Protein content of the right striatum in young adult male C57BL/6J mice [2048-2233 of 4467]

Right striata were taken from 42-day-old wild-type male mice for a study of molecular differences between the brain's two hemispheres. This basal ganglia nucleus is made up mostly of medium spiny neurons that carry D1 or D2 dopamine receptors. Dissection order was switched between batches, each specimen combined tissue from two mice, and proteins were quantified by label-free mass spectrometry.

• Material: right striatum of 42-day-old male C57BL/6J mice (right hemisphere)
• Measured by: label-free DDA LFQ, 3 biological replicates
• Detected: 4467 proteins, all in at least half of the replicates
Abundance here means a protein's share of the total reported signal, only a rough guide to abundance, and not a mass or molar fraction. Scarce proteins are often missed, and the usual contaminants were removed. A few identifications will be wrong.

rank,gene name,protein id,description,abundance (ppm),found in
2048,Cep170b,Q80U49,Centrosomal protein of 170 kDa protein B,39,3/3
2049,Dnajb11,Q99KV1,DnaJ homolog subfamily B member 11,39,3/3
2050,Abcd3,P55096,ATP-binding cassette sub-family D member 3,39,3/3
2051,Gid8,Q9D7M1,Glucose-induced degradation protein 8 homolog,39,3/3
2052,Grm1,P97772,Metabotropic glutamate receptor 1,39,3/3
2053,Tmed10,Q9D1D4,Transmembrane emp24 domain-containing protein 10,39,3/3
2054,Ctsl,P06797,Procathepsin L,39,3/3
2055,Ttc7b,E9Q6P5,Tetratricopeptide repeat protein 7B,39,3/3
2056,Tbc1d17,Q8BYH7,TBC1 domain family member 17,39,3/3
2057,Vps28,Q9D1C8,Vacuolar protein sorting-associated protein 28 homolog,39,3/3
2058,Hcn1,O88704,Potassium/sodium hyperpolarization-activated cyclic nucleotide-gated channel 1,39,3/3
2059,Rdh14,Q9ERI6,Retinol dehydrogenase 14,39,3/3
2060,Metap2,O08663,Methionine aminopeptidase 2,39,3/3
2061,Scn4b,Q7M729,Sodium channel regulatory subunit beta-4,39,3/3
2062,Srgap1,Q91Z69,SLIT-ROBO Rho GTPase-activating protein 1,39,3/3
2063,Apba1,B2RUJ5,Amyloid-beta A4 precursor protein-binding family A member 1,39,3/3
2064,Timm44,O35857,Mitochondrial import inner membrane translocase subunit TIM44,39,3/3
2065,Wdr44,Q6NVE8,WD repeat-containing protein 44,39,3/3
2066,Ppif,Q99KR7,"Peptidyl-prolyl cis-trans isomerase F, mitochondrial",38,3/3
2067,Srpk2,O54781,SRSF protein kinase 2,38,3/3
2068,Micu3,Q9CTY5,"Calcium uptake protein 3, mitochondrial",38,3/3
2069,Rgs7bp,Q8BQP9,Regulator of G-protein signaling 7-binding protein,38,3/3
2070,Snx6,Q6P8X1,Sorting nexin-6,38,3/3
2071,Gga1,Q8R0H9,ADP-ribosylation factor-binding protein GGA1,38,3/3
2072,Wdr48,Q8BH57,WD repeat-containing protein 48,38,3/3
2073,Comtd1,Q8BIG7,Catechol O-methyltransferase domain-containing protein 1,38,3/3
2074,Acap2,Q6ZQK5,"Arf-GAP with coiled-coil, ANK repeat and PH domain-containing protein 2",38,3/3
2075,Abracl,Q4KML4,Costars family protein ABRACL,38,3/3
2076,Impdh2,P24547,Inosine-5'-monophosphate dehydrogenase 2,38,3/3
2077,Blvrb,Q923D2,Flavin reductase (NADPH),38,3/3
2078,Rras2,P62071,Ras-related protein R-Ras2,38,3/3
2079,Sf3a1,Q8K4Z5,Splicing factor 3A subunit 1,38,3/3
2080,Nmt2,O70311,Glycylpeptide N-tetradecanoyltransferase 2,38,3/3
2081,Eif3j1/Eif3j2,Q3UGC7,Eukaryotic translation initiation factor 3 subunit J-A,38,3/3
2082,Fabp7,P51880,"Fatty acid-binding protein, brain",38,3/3
2083,Atg4b,Q8BGE6,Cysteine protease ATG4B,38,3/3
2084,Eif4e,P63073,Eukaryotic translation initiation factor 4E,37,3/3
2085,Prpsap1,Q9D0M1,Phosphoribosyl pyrophosphate synthase-associated protein 1,37,3/3
2086,Kif3b,Q61771,Kinesin-like protein KIF3B,37,3/3
2087,Mapk8ip3,Q9ESN9,C-Jun-amino-terminal kinase-interacting protein 3,37,3/3
2088,Adgrb3,Q80ZF8,Adhesion G protein-coupled receptor B3,37,3/3
2089,Gstm7/Gstm2,Q80W21,Glutathione S-transferase Mu 7,37,3/3
2090,Slc25a27,Q9D6D0,Mitochondrial uncoupling protein 4,37,3/3
2091,Rpl18a,P62717,Large ribosomal subunit protein eL20,37,3/3
2092,Alyref,O08583,THO complex subunit 4,37,3/3
2093,Rpl32,P62911,Large ribosomal subunit protein eL32,37,3/3
2094,4931406C07Rik,Q91V76,Ester hydrolase C11orf54 homolog,37,3/3
2095,Asphd2,Q80VP9,Aspartate beta-hydroxylase domain-containing protein 2,37,3/3
2096,Ppp2r2d,Q925E7,Serine/threonine-protein phosphatase 2A 55 kDa regulatory subunit B delta isoform,37,3/3
2097,Grpel1,Q99LP6,"GrpE protein homolog 1, mitochondrial",37,3/3
2098,Sf1,Q64213,Splicing factor 1,37,3/3
2099,Pank4,Q80YV4,4'-phosphopantetheine phosphatase,37,3/3
2100,Gak,Q99KY4,Cyclin-G-associated kinase,37,3/3
2101,Ruvbl2,Q9WTM5,RuvB-like 2,37,3/3
2102,Plpp3,Q99JY8,Phospholipid phosphatase 3,37,3/3
2103,Mccc1,Q99MR8,"Methylcrotonoyl-CoA carboxylase subunit alpha, mitochondrial",37,3/3
2104,Rpl29,P47915,Large ribosomal subunit protein eL29,37,3/3
2105,Tpm4,Q6IRU2,Tropomyosin alpha-4 chain,37,3/3
2106,Ttyh3,Q6P5F7,Protein tweety homolog 3,37,3/3
2107,Ptrh2,Q8R2Y8,"Peptidyl-tRNA hydrolase 2, mitochondrial",37,3/3
2108,Dip2c,B2RQ71,Dip2c protein,37,3/3
2109,Dag1,Q62165,Dystroglycan 1,36,3/3
2110,Sri,Q6P069,Sorcin,36,3/3
2111,Mical3,Q8CJ19,[F-actin]-monooxygenase MICAL3,36,3/3
2112,H1-4,P43274,Histone H1.4,36,3/3
2113,Ppp6r3,Q922D4,Serine/threonine-protein phosphatase 6 regulatory subunit 3,36,3/3
2114,Vta1,Q9CR26,Vacuolar protein sorting-associated protein VTA1 homolog,36,3/3
2115,Eri3,Q8C460,ERI1 exoribonuclease 3,36,3/3
2116,Gorasp2,Q99JX3,Golgi reassembly-stacking protein 2,36,3/3
2117,H2bu2/H2bc26/H2bc21,Q9D2U9,H2B.U histone 2,36,3/3
2118,Rpl21,O09167,Large ribosomal subunit protein eL21,36,3/3
2119,Ergic1,Q9DC16,Endoplasmic reticulum-Golgi intermediate compartment protein 1,36,3/3
2120,Copg2,Q9QXK3,Coatomer subunit gamma-2,36,3/3
2121,Cpped1,Q8BFS6,Serine/threonine-protein phosphatase CPPED1,36,3/3
2122,Nos1,Q9Z0J4,Nitric oxide synthase 1,36,3/3
2123,Ankfy1,Q810B6,Rabankyrin-5,36,3/3
2124,Exoc3,Q6KAR6,Exocyst complex component 3,36,3/3
2125,Enpp5,Q5DTL0,MKIAA4152 protein,36,3/3
2126,Nrdc,Q8BHG1,Nardilysin,36,3/3
2127,Hdac2,P70288,Histone deacetylase 2,36,3/3
2128,Timm22,Q9CQ85,Mitochondrial import inner membrane translocase subunit Tim22,36,3/3
2129,Mcee,Q9D1I5,"Methylmalonyl-CoA epimerase, mitochondrial",36,3/3
2130,Vps4a,Q8VEJ9,Vacuolar protein sorting-associated protein 4A,36,3/3
2131,Ppp2r5a,Q6PD03,Serine/threonine-protein phosphatase 2A 56 kDa regulatory subunit alpha isoform,36,3/3
2132,Ssbp1,Q9CYR0,"Single-stranded DNA-binding protein, mitochondrial",36,3/3
2133,Exoc5,Q3TPX4,Exocyst complex component 5,36,3/3
2134,Bckdha,P50136,"2-oxoisovalerate dehydrogenase subunit alpha, mitochondrial",36,3/3
2135,Gldc,Q91W43,"Glycine dehydrogenase (decarboxylating), mitochondrial",36,3/3
2136,Mpc2,Q9D023,Mitochondrial pyruvate carrier 2,36,3/3
2137,Plcg1,Q62077,"1-phosphatidylinositol 4,5-bisphosphate phosphodiesterase gamma-1",36,3/3
2138,Itm2c,Q91VK4,Integral membrane protein 2C,35,3/3
2139,Rps25,P62852,Small ribosomal subunit protein eS25,35,3/3
2140,Tmem11,Q8BK08,"Transmembrane protein 11, mitochondrial",35,3/3
2141,Sh3gl3,Q62421,Endophilin-A3,35,3/3
2142,Rpl14,Q9CR57,Large ribosomal subunit protein eL14,35,3/3
2143,Erc1,Q99MI1,ELKS/Rab6-interacting/CAST family member 1,35,3/3
2144,Cacna1c,A0A087WQT9,Voltage-dependent L-type calcium channel subunit alpha,35,3/3
2145,Nid1,P10493,Nidogen-1,35,3/3
2146,Ftl1,P29391,Ferritin light chain 1,35,3/3
2147,S100a13,P97352,Protein S100-A13,35,3/3
2148,Tmpo,Q61029,"Lamina-associated polypeptide 2, isoforms beta/delta/epsilon/gamma",35,3/3
2149,Cryl1,Q99KP3,Lambda-crystallin homolog,35,3/3
2150,Ncln,Q8VCM8,BOS complex subunit NCLN,35,3/3
2151,Rap2a,Q80ZJ1,Ras-related protein Rap-2a,35,3/3
2152,Taco1,Q8K0Z7,Translational activator of cytochrome c oxidase 1,35,3/3
2153,Exoc6b,A6H5Z3,Exocyst complex component 6B,35,3/3
2154,Ppm1b,P36993,Protein phosphatase 1B,35,3/3
2155,Snrpd2,P62317,Small nuclear ribonucleoprotein Sm D2,35,3/3
2156,Macrod2,Q3UYG8,ADP-ribose glycohydrolase MACROD2,35,3/3
2157,Cnr1,P47746,Cannabinoid receptor 1,35,3/3
2158,Sdhc,Q9CZB0,"Succinate dehydrogenase cytochrome b560 subunit, mitochondrial",35,3/3
2159,Mpp1,P70290,55 kDa erythrocyte membrane protein,35,3/3
2160,Mtmr1,Q9Z2C4,Phosphatidylinositol-3-phosphate phosphatase MTMR1,35,3/3
2161,Oxsr1,Q6P9R2,Serine/threonine-protein kinase OSR1,35,3/3
2162,Timm50,Q9D880,Mitochondrial import inner membrane translocase subunit TIM50,35,3/3
2163,Kazn,Q69ZS8,Kazrin,35,3/3
2164,Eif5b,Q05D44,Eukaryotic translation initiation factor 5B,35,3/3
2165,Drd1,Q61616,D(1A) dopamine receptor,34,3/3
2166,Cdc42bpa,Q3UU96,Serine/threonine-protein kinase MRCK alpha,34,3/3
2167,Pfdn2,O70591,Prefoldin subunit 2,34,3/3
2168,Mtnd4,P03911,NADH-ubiquinone oxidoreductase chain 4,34,3/3
2169,Slc7a14,Q8BXR1,Solute carrier family 7 member 14,34,3/3
2170,Rrbp1,Q99PL5,Ribosome-binding protein 1,34,3/3
2171,Cetn2,Q9R1K9,Centrin-2,34,3/3
2172,Mark3,Q03141,MAP/microtubule affinity-regulating kinase 3,34,3/3
2173,Hspa1a/Hspa1b,Q61696,Heat shock 70 kDa protein 1A,34,3/3
2174,Gria3,B0QZW1,Glutamate receptor 3,34,3/3
2175,Eml1,Q05BC3,Echinoderm microtubule-associated protein-like 1,34,3/3
2176,Hist2h2aa1/H2ac20,Q6GSS7,Histone H2A type 2-A,34,2/3
2177,Dnajc8,Q6NZB0,DnaJ homolog subfamily C member 8,34,3/3
2178,Mdp1,Q9D967,Magnesium-dependent phosphatase 1,34,3/3
2179,Stum,Q0VBF8,Protein stum homolog,34,3/3
2180,Stx16,Q8BVI5,Syntaxin-16,34,3/3
2181,Rps6ka2,Q9WUT3,Ribosomal protein S6 kinase alpha-2,34,3/3
2182,Fam114a2,Q8VE88,Protein FAM114A2,34,3/3
2183,Urod,P70697,Uroporphyrinogen decarboxylase,34,3/3
2184,Ddhd2,Q80Y98,Triacylglycerol hydrolase DDHD2,34,3/3
2185,Clpb,Q60649,Mitochondrial disaggregase,33,3/3
2186,Gyg1,Q9R062,Glycogenin-1,33,3/3
2187,Gipc1,Q9Z0G0,PDZ domain-containing protein GIPC1,33,3/3
2188,Clns1a,Q61189,Methylosome subunit pICln,33,3/3
2189,Snta1,Q61234,Alpha-1-syntrophin,33,3/3
2190,Slc39a10,Q6P5F6,Zinc transporter ZIP10,33,3/3
2191,Ptprn2,P80560,Receptor-type tyrosine-protein phosphatase N2,33,3/3
2192,Ppp6c,Q9CQR6,Serine/threonine-protein phosphatase 6 catalytic subunit,33,3/3
2193,Them6,Q80ZW2,Protein THEM6,33,3/3
2194,Tmed2,Q9R0Q3,Transmembrane emp24 domain-containing protein 2,33,3/3
2195,Mtmr2,Q9Z2D1,"Phosphatidylinositol-3,5-bisphosphate 3-phosphatase MTMR2",33,3/3
2196,Asap2,Q7SIG6,"Arf-GAP with SH3 domain, ANK repeat and PH domain-containing protein 2",33,3/3
2197,Hspa12b,Q9CZJ2,Heat shock 70 kDa protein 12B,33,3/3
2198,Stub1,Q9WUD1,E3 ubiquitin-protein ligase CHIP,33,3/3
2199,Gabbr2,Q80T41,Gamma-aminobutyric acid type B receptor subunit 2,33,3/3
2200,Rab11fip5,A0A0N4SW73,Rab11 family-interacting protein 5,33,3/3
2201,Arf4,P61750,ADP-ribosylation factor 4,33,3/3
2202,Arhgap5,P97393,Rho GTPase-activating protein 5,33,3/3
2203,Srrm2,Q8BTI8,Serine/arginine repetitive matrix protein 2,33,3/3
2204,Tcaf1,Q8BNE1,TRPM8 channel-associated factor 1,33,3/3
2205,Srsf2,Q62093,Serine/arginine-rich splicing factor 2,33,3/3
2206,Pdcd10,Q8VE70,Programmed cell death protein 10,33,3/3
2207,Fam98b,Q80VD1,Protein FAM98B,33,3/3
2208,Jpt1,P97825,Jupiter microtubule associated homolog 1,33,3/3
2209,Abhd11,Q8K4F5,sn-1-specific diacylglycerol lipase ABHD11,32,3/3
2210,Tmem9b,Q9JJR8,Transmembrane protein 9B,32,3/3
2211,Camkk1,Q8VBY2,Calcium/calmodulin-dependent protein kinase kinase 1,32,3/3
2212,Plxnb2,B2RXS4,Plexin-B2,32,3/3
2213,Rbfox1/Rbfox2,Q9JJ43,RNA binding protein fox-1 homolog 1,32,3/3
2214,Itm2b,O89051,Integral membrane protein 2B,32,3/3
2215,Acaca,Q5SWU9,Acetyl-CoA carboxylase 1,32,3/3
2216,Tdrkh,Q80VL1,Tudor and KH domain-containing protein,32,3/3
2217,Eif4a3,Q91VC3,Eukaryotic initiation factor 4A-III,32,3/3
2218,Gabbr1,Q9WV18,Gamma-aminobutyric acid type B receptor subunit 1,32,3/3
2219,Acadsb,Q9DBL1,"Short/branched chain specific acyl-CoA dehydrogenase, mitochondrial",32,3/3
2220,Vcam1,P29533,Vascular cell adhesion protein 1,32,3/3
2221,Slc4a3,P16283,Anion exchange protein 3,32,3/3
2222,Bcas3,Q8CCN5,BCAS3 microtubule associated cell migration factor,32,3/3
2223,Wdfy3,Q6VNB8,WD repeat and FYVE domain-containing protein 3,32,3/3
2224,Actc1/Acta1,P68033,"Actin, alpha cardiac muscle 1",32,3/3
2225,Slc2a1,P17809,"Solute carrier family 2, facilitated glucose transporter member 1",32,3/3
2226,Nectin1,Q9JKF6,Nectin-1,32,3/3
2227,Lamtor1,Q9CQ22,Ragulator complex protein LAMTOR1,32,3/3
2228,Prxl2a,Q9CYH2,Peroxiredoxin-like 2A,32,3/3
2229,Rpl19,P84099,Large ribosomal subunit protein eL19,32,3/3
2230,Mprip,Q5SWZ5,Myosin phosphatase Rho-interacting protein,32,3/3
2231,Lin7c,O88952,Protein lin-7 homolog C,32,3/3
2232,Eif3d,O70194,Eukaryotic translation initiation factor 3 subunit D,32,3/3
2233,Vps26a,P40336,Vacuolar protein sorting-associated protein 26A,32,3/3